NAD(P)H-hydrate epimerase (NAXE) in Macaca fascicularis

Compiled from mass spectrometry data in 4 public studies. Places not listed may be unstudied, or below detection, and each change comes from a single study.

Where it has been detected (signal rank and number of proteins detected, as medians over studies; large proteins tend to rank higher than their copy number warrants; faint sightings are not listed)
liver	rank 510 of 4300 (1 study)
sperm	rank 460 of 1500 (1 study)
cerebral cortex	rank 1200 of 5300 (1 study)
spinal cord	rank 1300 of 5200 (1 study)

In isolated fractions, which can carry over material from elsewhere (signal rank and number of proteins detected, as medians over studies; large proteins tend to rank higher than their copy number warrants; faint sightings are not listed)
cerebral cortex, synaptosomes	rank 560 of 7900 (1 study)